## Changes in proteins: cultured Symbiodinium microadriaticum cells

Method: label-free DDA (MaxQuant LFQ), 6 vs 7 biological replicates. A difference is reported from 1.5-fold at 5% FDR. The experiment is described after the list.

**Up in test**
FKBP65 (Peptidylprolyl isomerase): 5.6x; groL1 (60 kDa chaperonin 1): 4.9x; NFS1 (Cysteine desulfurase, mitochondrial): 3.7x; AK812_SmicGene2934 (OTU domain-containing protein): 3.2x; CPN60II (Chaperonin CPN60-2, mitochondrial): 3x; CPN60-2 (Chaperonin CPN60-2, mitochondrial): 2.9x; AK812_SmicGene42358 (Uncharacterized protein): 2.5x; dnaK2 (Chaperone protein dnaK2): 2.4x; hspD (Heat shock cognate 90 kDa protein): 2.4x; cda1 (Chitin deacetylase 1): 2.4x; dnaK (Chaperone protein DnaK): 2.4x; CPN21 (20 kDa chaperonin, chloroplastic): 2.2x.
SAR1A (GTP-binding protein SAR1A): 2.1x; HSP90 (Heat shock protein 90): 2x; AK812_SmicGene36622 (Putative membrane-associated 30 kDa protein, chloroplastic): 2x; QOR (Quinone-oxidoreductase-like, chloroplastic): 2x; PAPP5 (Serine/threonine-protein phosphatase): 1.9x; SPAC328.05 (Putative RNA-binding protein): 1.9x; AK812_SmicGene39393 (Heat shock 70 kDa protein): 1.9x; Usp5 (Transporter): 1.9x; AK812_SmicGene8689 (Uncharacterized protein): 1.8x; PHB2 (Prohibitin-2): 1.8x; AK812_SmicGene2671 (Uncharacterized protein): 1.8x; argG (Argininosuccinate synthase): 1.8x.
AK812_SmicGene46963 (Endoplasmin-like): 1.7x; PHB1 (Prohibitin-1, mitochondrial): 1.7x; AK812_SmicGene12814 (Retrovirus-related Pol polyprotein from transposon TNT 1-94): 1.7x; AK812_SmicGene40831 (Putative methyltransferase, chloroplastic): 1.7x; AK812_SmicGene30929 (Uncharacterized protein): 1.7x; exgA (Putative glucan 1,3-beta-glucosidase A): 1.7x; AK812_SmicGene44650 (Uncharacterized protein): 1.6x; ETFA (Electron transfer flavoprotein subunit alpha, mitochondrial): 1.6x; ppdK (Pyruvate, phosphate dikinase): 1.6x; sec31 (Protein transport protein sec31): 1.6x; crtA (Calreticulin): 1.6x; AK812_SmicGene25368 (Uncharacterized protein): 1.5x.
VAPB (V-type proton ATPase subunit B): 1.5x; ADK-B (Adenylate kinase B): 1.5x.

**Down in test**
JNK (Stress-activated protein kinase JNK): 10x; AK812_SmicGene30580 (Uncharacterized protein): 2.9x; yiaY (Putative alcohol dehydrogenase): 2.6x; AK812_SmicGene26567 (Phosphoribulokinase): 2.6x; rpl12 (50S ribosomal protein L12, chloroplastic): 2.3x; AK812_SmicGene36619 (Thylakoid lumenal protein, chloroplastic): 2.1x; petA (Apocytochrome f): 2x; RPS16A (40S ribosomal protein S16-1): 1.9x; sodA (Superoxide dismutase): 1.8x; AK812_SmicGene11841 (DUF6815 domain-containing protein): 1.8x.
RPS7 (40S ribosomal protein S7): 1.8x; PYK (Pyruvate kinase): 1.7x; Fam135a (Protein FAM135A): 1.7x; AK812_SmicGene7892 (Putative peptidase C1-like protein): 1.7x; PPC16 (Phosphoenolpyruvate carboxylase, housekeeping isozyme): 1.7x; AK812_SmicGene267 (Ferredoxin--NADP reductase, leaf isozyme, chloroplastic): 1.7x; psbV (Cytochrome c-550): 1.7x; Acly (ATP-citrate synthase): 1.7x; ANK1 (Ankyrin-1): 1.7x; SLC4A4 (Electrogenic sodium bicarbonate cotransporter 1): 1.7x.
psaL (Photosystem I reaction center subunit XI): 1.7x; glnA3 (Type-3 glutamine synthetase): 1.7x; MMDHI (Malate dehydrogenase, mitochondrial): 1.6x; mug40 (DNA polymerase kappa): 1.6x; DUR3 (Urea-proton symporter DUR3): 1.6x; SMCaM1 (Calmodulin): 1.6x; mph1 (Serine/threonine-protein kinase mph1): 1.6x; psaE (Photosystem I reaction center subunit IV): 1.6x; ADK1 (Adenosine kinase 1): 1.6x; mtcA2 (Carbonic anhydrase 2): 1.6x.
AK812_SmicGene22784 (Uncharacterized protein): 1.5x.

What differed: 34 °C vs 25 °C, both under low nutrient. Symbiodinium microadriaticum, the dinoflagellate symbiont of corals, was grown in artificial seawater with no added nitrogen or phosphate. Half of the cultures were warmed from 25 to 34 °C over one week and held at 34 °C for 48 hours as a heat stress, while the others stayed at 25 °C. Whole cells were compared between the two temperatures.

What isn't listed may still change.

The proteins higher at 34 °C are dominated by chaperones: chaperonin 60 and its co-chaperonin, HSP90, HSP70 family members (DnaK, dnaK2) and a peptidylprolyl isomerase, together with prohibitins. Many photosynthetic proteins are lower, including apocytochrome f, photosystem I subunits, cytochrome c-550, ferredoxin-NADP reductase and phosphoribulokinase, in line with reduced investment in light harvesting and carbon fixation under heat. Protein names are transferred from homologues in other organisms, so some, such as ankyrin, are unlikely to describe the algal protein's true function.